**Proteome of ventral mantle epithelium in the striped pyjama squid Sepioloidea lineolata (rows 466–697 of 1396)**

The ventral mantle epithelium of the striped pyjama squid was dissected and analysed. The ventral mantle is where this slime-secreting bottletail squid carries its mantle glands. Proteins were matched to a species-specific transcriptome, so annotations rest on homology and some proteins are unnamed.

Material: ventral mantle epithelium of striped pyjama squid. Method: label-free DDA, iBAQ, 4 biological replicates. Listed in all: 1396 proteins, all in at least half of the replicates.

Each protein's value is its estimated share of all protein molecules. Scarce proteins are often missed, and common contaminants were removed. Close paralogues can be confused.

466. m.44735 – Angiotensin-converting enzyme — 76 ppm
467. TRINITY_DN64430_c0_g1_i1_frame_5_orf_1 — 76 ppm, found in 3 of 4
468. m.5929 – Apolipoprotein B-100 — 75 ppm
469. m.48746 – Ubiquitin carboxyl-terminal hydrolase isozyme L3 — 75 ppm
470. m.33749 – Histone H1.0 — 75 ppm, found in 3 of 4
471. m.37811 – Alpha-2-macroglobulin — 74 ppm
472. m.46063 – von Willebrand factor A domain-containing protein 5A — 74 ppm
473. m.37461 – Aldehyde dehydrogenase, mitochondrial — 74 ppm, found in 3 of 4
474. m.29560 – Fatty acid-binding protein, liver — 73 ppm
475. m.14680 – 40S ribosomal protein S23 — 73 ppm
476. m.30795 – 40S ribosomal protein S8 — 73 ppm
477. m.40821 – Electron transfer flavoprotein subunit alpha, mitochondrial — 73 ppm
478. m.45490 – Microtubule-associated protein futsch — 73 ppm
479. m.18709 – Protein disulfide-isomerase A3 — 73 ppm, found in 3 of 4
480. m.40038 – Aconitate hydratase, mitochondrial — 73 ppm
481. m.25824 – Transketolase — 72 ppm
482. m.61175 – Proline dehydrogenase 1, mitochondrial — 72 ppm
483. m.21217 – Mitochondrial 2-oxoglutarate/malate carrier protein — 72 ppm
484. m.35802 – Elongation factor 2 — 72 ppm
485. m.25608 — 72 ppm, found in 3 of 4
486. m.51460 – Cytosol aminopeptidase — 72 ppm
487. m.4654 – Elongation factor 1-gamma — 72 ppm
488. m.50505 — 72 ppm
489. m.45743 – C3 and PZP-like alpha-2-macroglobulin domain-containing protein 8 — 71 ppm
490. m.36164 – Synaptophysin — 71 ppm, found in 3 of 4
491. m.36678 – Octopine dehydrogenase {ECO:0000312 — 70 ppm
492. m.24684 – Cytosolic non-specific dipeptidase — 70 ppm
493. m.5414 – Small nuclear ribonucleoprotein Sm D3 — 70 ppm
494. m.41797 – PDZ and LIM domain protein 3 — 70 ppm, found in 3 of 4
495. m.50197 — 70 ppm, found in 3 of 4
496. m.45910 – Tubulin alpha-1C chain — 70 ppm, found in 3 of 4
497. TRINITY_DN54951_c0_g1_i1_frame_1_orf_1 — 69 ppm
498. m.22770 – 60S ribosomal protein L27a — 69 ppm
499. m.38124 – Eukaryotic translation initiation factor 5B — 69 ppm
500. m.9834 – Laminin subunit gamma-1 — 68 ppm
501. m.41968 — 68 ppm, found in 2 of 4
502. m.60512 — 68 ppm
503. m.17691 – Gigasin-6 {ECO:0000303 — 68 ppm
504. m.4463 – Mitochondrial carrier homolog 2 — 68 ppm
505. m.49904 – Titin — 67 ppm
506. m.45198 – Cdc42 homolog — 67 ppm
507. m.20516 – Fucose mutarotase — 67 ppm
508. m.16874 – Annexin A4 — 67 ppm
509. m.17742 – Guanine nucleotide-binding protein G(i) subunit alpha — 67 ppm
510. m.46204 – Methylmalonic aciduria and homocystinuria type C protein homolog — 67 ppm
511. m.24283 — 66 ppm
512. m.12758 – Glycogen debranching enzyme — 66 ppm
513. m.46952 – Glutamine synthetase — 66 ppm, found in 3 of 4
514. m.17885 — 66 ppm
515. m.34683 – Splicing factor, proline- and glutamine-rich — 66 ppm
516. m.50862 – UDP-glucuronosyltransferase 2B31 — 65 ppm, found in 3 of 4
517. m.34283 – Titin — 65 ppm
518. m.45052 – Gelsolin-like protein 2 — 65 ppm
519. m.34267 – Titin — 64 ppm
520. m.23342 – Nucleolin — 64 ppm
521. m.28595 – Proteasome subunit alpha type-1 — 64 ppm
522. m.10439 – CD109 antigen — 64 ppm, found in 3 of 4
523. m.1276 — 64 ppm, found in 2 of 4
524. m.24543 – 5'-AMP-activated protein kinase subunit beta-2 — 63 ppm
525. m.49075 – Interferon-induced GTP-binding protein MxA — 63 ppm
526. m.42063 – Protein FAM49B — 62 ppm
527. m.31744 – Tubulin beta-4B chain — 62 ppm, found in 3 of 4
528. m.27121 – Serine/threonine-protein phosphatase 2A 65 kDa regulatory subunit A alpha isoform — 62 ppm
529. m.12398 — 62 ppm, found in 3 of 4
530. m.20087 – Dipeptidyl peptidase 3 — 62 ppm
531. m.16449 – Eukaryotic translation initiation factor 5A-1 — 62 ppm
532. m.50495 — 62 ppm
533. m.19372 – Digestive cysteine proteinase 2 — 62 ppm, found in 3 of 4
534. m.47422 – Glutaredoxin-3 — 61 ppm
535. m.47121 – Somatomedin-B and thrombospondin type-1 domain-containing protein — 61 ppm
536. m.29240 – Failed axon connections homolog — 61 ppm, found in 3 of 4
537. m.49906 — 61 ppm, found in 2 of 4
538. m.33169 – Ras-like GTP-binding protein RHO — 61 ppm
539. m.19378 – Lysine--tRNA ligase — 60 ppm, found in 3 of 4
540. m.31487 – Proteasome subunit alpha type-3 — 60 ppm
541. m.4666 – Titin — 60 ppm
542. m.41582 – Heat shock protein HSP 90-alpha — 60 ppm
543. m.27763 – Extended synaptotagmin-2 — 60 ppm
544. m.42428 – Proteasome subunit alpha type-7 — 59 ppm, found in 3 of 4
545. m.22165 – Acetyl-coenzyme A synthetase, cytoplasmic — 59 ppm
546. m.6460 – Calmodulin — 59 ppm
547. m.19432 – 40S ribosomal protein S2 — 59 ppm, found in 3 of 4
548. m.15448 – Profilin — 58 ppm, found in 3 of 4
549. m.26746 – Opioid growth factor receptor-like protein 1 — 58 ppm, found in 3 of 4
550. m.18635 – Annexin A7 — 58 ppm
551. m.30306 – Nascent polypeptide-associated complex subunit alpha — 58 ppm, found in 3 of 4
552. m.10442 – Branched-chain-amino-acid aminotransferase, cytosolic — 58 ppm
553. m.50201 — 58 ppm
554. m.46360 – GTP-binding protein SAR1b — 58 ppm
555. m.37810 – Alpha-2-macroglobulin — 57 ppm
556. m.26017 – Interleukin enhancer-binding factor 2 homolog — 57 ppm
557. m.37873 – Nucleolysin TIAR — 57 ppm, found in 3 of 4
558. m.12583 – Matrilin-2 — 57 ppm, found in 2 of 4
559. m.46768 – Titin — 57 ppm
560. m.14391 – 40S ribosomal protein S19 — 57 ppm
561. m.9904 – Acyl carrier protein, mitochondrial — 57 ppm, found in 2 of 4
562. m.19186 – Chloride intracellular channel protein 5 — 57 ppm
563. m.12681 – 60S ribosomal protein L14 — 56 ppm
564. m.26551 – UTP--glucose-1-phosphate uridylyltransferase — 56 ppm
565. m.13295 – Glycerol-3-phosphate dehydrogenase — 56 ppm
566. m.44745 – Calnexin — 55 ppm
567. m.60218 – Transmembrane protein 14C — 55 ppm, found in 3 of 4
568. m.17337 – Ribonuclease H1 — 55 ppm
569. m.11108 – 40S ribosomal protein SA {ECO:0000255 — 54 ppm
570. m.24111 – Fibroblast growth factor receptor 4 — 54 ppm
571. m.13706 – Hydroxyacylglutathione hydrolase, mitochondrial — 54 ppm
572. m.55682 – Pyruvate carboxylase, mitochondrial — 54 ppm
573. m.7473 – Putative ATP synthase subunit f, mitochondrial — 54 ppm
574. m.4456 – Protocadherin-like wing polarity protein stan — 54 ppm, found in 3 of 4
575. m.29105 – UMP-CMP kinase {ECO:0000255 — 54 ppm
576. m.16067 – 26S proteasome non-ATPase regulatory subunit 7 — 54 ppm
577. m.46444 – Protein asteroid homolog 1 — 54 ppm, found in 3 of 4
578. m.10266 — 54 ppm
579. m.13913 – Glycerol-3-phosphate dehydrogenase — 53 ppm
580. m.38086 – Coronin-1C — 53 ppm
581. m.10059 – 40S ribosomal protein S14 — 53 ppm, found in 3 of 4
582. m.47337 – Myosin heavy chain, striated muscle — 53 ppm
583. m.12894 – Proteasome subunit beta type-2 — 53 ppm
584. m.38729 – Collagen alpha-1(IV) chain — 52 ppm
585. m.12761 – Glycogen debranching enzyme — 52 ppm
586. m.219 – Transcription elongation factor B polypeptide 2 — 52 ppm
587. m.3890 – Acyl-coenzyme A thioesterase 9, mitochondrial — 52 ppm
588. m.61275 – Anoctamin-5 — 52 ppm
589. m.47229 – Talin-1 — 51 ppm
590. m.28714 – Endoplasmin — 51 ppm
591. m.30916 – Fructose-bisphosphate aldolase — 51 ppm
592. m.47426 – UDP-glucuronosyltransferase 2C1 — 51 ppm, found in 3 of 4
593. m.24733 – Aminoacyl tRNA synthase complex-interacting multifunctional protein 1 — 51 ppm
594. m.13119 – Glycine--tRNA ligase — 51 ppm
595. m.24529 – Guanine nucleotide-binding protein subunit beta-2-like 1 — 51 ppm
596. m.17628 – Na(+)/H(+) exchange regulatory cofactor NHE-RF1 — 50 ppm, found in 3 of 4
597. m.47261 – 70 kDa neurofilament protein — 50 ppm, found in 3 of 4
598. m.41420 – Nicotinate phosphoribosyltransferase — 50 ppm
599. m.18918 – Proteasome subunit beta type-1-B — 50 ppm
600. m.47277 – Clathrin heavy chain 1 — 50 ppm
601. m.54646 – Proteasome subunit beta type-4 — 50 ppm
602. m.31538 – Nucleosome assembly protein 1-like 4 — 50 ppm
603. m.27360 – 60S ribosomal protein L10 — 49 ppm
604. m.28315 – Transcriptional activator protein Pur-beta — 49 ppm
605. m.43073 – Polyadenylate-binding protein 1 — 49 ppm
606. m.33606 – Calmodulin-like protein 4 — 49 ppm, found in 3 of 4
607. m.23332 – Spliceosome RNA helicase Ddx39b — 49 ppm
608. m.42986 – TAR DNA-binding protein 43 — 48 ppm, found in 3 of 4
609. m.5830 – Proteasome subunit beta type-6 — 48 ppm
610. m.33020 – 60 kDa heat shock protein, mitochondrial — 48 ppm
611. m.12360 – T-complex protein 1 subunit alpha — 47 ppm
612. m.24324 – 40S ribosomal protein S16 — 47 ppm
613. m.23390 – Heterogeneous nuclear ribonucleoprotein L — 47 ppm, found in 3 of 4
614. m.27224 – Neutral and basic amino acid transport protein rBAT — 47 ppm
615. m.28073 – Fatty acid-binding protein — 47 ppm
616. m.38240 – Synaptopodin 2-like protein — 47 ppm
617. m.55965 – Fibulin-1 — 47 ppm
618. m.19079 – Actin-related protein 2/3 complex subunit 1A — 47 ppm
619. m.47301 – Calmodulin — 47 ppm, found in 3 of 4
620. m.41150 – Isochorismatase domain-containing protein 2 — 47 ppm
621. m.49881 – Titin — 47 ppm
622. m.17230 – Omega-amidase NIT2 — 46 ppm, found in 3 of 4
623. m.42807 – Trifunctional enzyme subunit beta, mitochondrial — 46 ppm
624. m.19558 – Protein disulfide-isomerase A6 — 46 ppm
625. m.18991 – Prolyl endopeptidase {ECO:0000250 — 46 ppm
626. m.46247 – 40S ribosomal protein S4 — 46 ppm
627. m.49145 – S-adenosylmethionine synthase isoform type-2 — 46 ppm
628. m.35933 – NHP2-like protein 1 — 46 ppm, found in 3 of 4
629. m.36707 – Tumor protein D52 — 46 ppm, found in 3 of 4
630. m.21239 – Alanine aminotransferase 2 — 45 ppm
631. m.47461 – Alcohol dehydrogenase class-3 — 45 ppm
632. m.40886 – Endophilin-B1 — 45 ppm
633. m.44195 – Dihydrolipoyl dehydrogenase, mitochondrial — 45 ppm
634. m.26921 – O-acetyl-ADP-ribose deacetylase MACROD2 — 45 ppm
635. m.39448 – Peroxisome assembly factor 2 — 44 ppm
636. m.37300 – Coatomer subunit beta' — 44 ppm, found in 3 of 4
637. m.49908 — 44 ppm, found in 3 of 4
638. m.16347 – Macrophage migration inhibitory factor — 44 ppm, found in 3 of 4
639. m.22582 – CD63 antigen — 44 ppm
640. m.25456 – 60S ribosomal protein L34 — 44 ppm, found in 2 of 4
641. m.45078 — 44 ppm
642. m.31468 – Calcium-binding protein 39 — 44 ppm
643. m.46427 – MAP kinase-activated protein kinase 2 — 44 ppm
644. m.5619 – Glycogen debranching enzyme {ECO:0000250 — 43 ppm
645. m.27143 – Heterogeneous nuclear ribonucleoprotein A2 homolog 1 — 43 ppm, found in 3 of 4
646. m.6344 – GMP reductase 2 {ECO:0000255 — 43 ppm
647. m.26174 – Enoyl-CoA hydratase, mitochondrial — 43 ppm
648. m.26166 – 60S ribosomal protein L4-B — 43 ppm
649. m.49884 — 43 ppm
650. m.30265 – Actin-related protein 2/3 complex subunit 3 — 43 ppm
651. m.1504 – Arachidonate 5-lipoxygenase — 43 ppm
652. m.14261 – 40S ribosomal protein S24 — 43 ppm, found in 3 of 4
653. m.44994 – Death-associated protein kinase 1 — 43 ppm, found in 3 of 4
654. m.32272 – Probable aminopeptidase NPEPL1 — 42 ppm
655. m.19794 – Cytochrome c oxidase subunit 5A, mitochondrial — 42 ppm, found in 3 of 4
656. m.58007 – Adenine phosphoribosyltransferase — 42 ppm, found in 3 of 4
657. m.61250 – Platelet-activating factor acetylhydrolase IB subunit beta — 42 ppm, found in 3 of 4
658. m.14929 – 1-phosphatidylinositol 4,5-bisphosphate phosphodiesterase delta-4 — 42 ppm
659. m.37245 – Titin — 42 ppm, found in 3 of 4
660. m.15866 – Prohibitin-2 — 42 ppm
661. m.3915 – Tyrosine--tRNA ligase, cytoplasmic — 41 ppm
662. m.7445 – 60S ribosomal protein L10a-2 — 41 ppm
663. m.61107 – L-threonine 3-dehydrogenase, mitochondrial — 41 ppm, found in 3 of 4
664. m.33529 – Opioid growth factor receptor-like protein 1 — 41 ppm, found in 2 of 4
665. m.40348 – Cytochrome c — 41 ppm, found in 3 of 4
666. m.16445 – Collagen-like protein 7 — 41 ppm
667. m.22081 – 4-hydroxybutyrate coenzyme A transferase — 41 ppm
668. m.35426 – Mitogen-activated protein kinase 14 — 41 ppm
669. m.47351 – Myosin heavy chain, striated muscle — 41 ppm
670. m.24505 – NADH dehydrogenase — 41 ppm
671. m.45011 – Protein singed — 41 ppm
672. m.45356 – Calmodulin-like protein 5 — 40 ppm, found in 2 of 4
673. m.35574 – Sulfide:quinone oxidoreductase, mitochondrial — 40 ppm, found in 3 of 4
674. m.21900 – Asparagine--tRNA ligase, cytoplasmic — 40 ppm, found in 3 of 4
675. m.35300 – NAD(P) transhydrogenase, mitochondrial — 40 ppm
676. m.27366 – Dihydropteridine reductase — 40 ppm
677. m.6436 – 60S ribosomal protein L18 — 40 ppm
678. m.43207 – Double-stranded RNA-specific editase 1 — 40 ppm, found in 3 of 4
679. m.45102 – High mobility group-T protein — 40 ppm
680. m.54944 – Titin — 40 ppm, found in 2 of 4
681. m.38695 – Puromycin-sensitive aminopeptidase — 40 ppm
682. m.33401 – 40S ribosomal protein S13 — 40 ppm
683. m.41378 – Riboflavin kinase — 40 ppm
684. m.31969 – Dihydrolipoyllysine-residue succinyltransferase component of 2-oxoglutarate dehydrogenase complex, mitochondrial — 39 ppm
685. m.26360 — 39 ppm, found in 3 of 4
686. m.13221 – 40S ribosomal protein S3a {ECO:0000255 — 39 ppm
687. m.35379 – Pyruvate dehydrogenase E1 component subunit beta, mitochondrial — 39 ppm
688. m.20783 – Neurocalcin homolog — 39 ppm
689. m.41983 – Ras-related protein Rab6 {ECO:0000312 — 39 ppm
690. m.44409 – Nucleolin — 38 ppm, found in 3 of 4
691. m.33547 – Uncharacterized WD repeat-containing protein all2124 — 38 ppm
692. m.42548 – Tropomyosin-2 — 38 ppm, found in 3 of 4
693. m.30630 – Stress-induced-phosphoprotein 1 — 38 ppm
694. m.40253 – Tubulin alpha-1B chain — 38 ppm
695. m.35569 – Major egg antigen — 38 ppm
696. m.44629 – Cartilage matrix protein — 37 ppm
697. m.44136 – Angiopoietin-related protein 4 — 37 ppm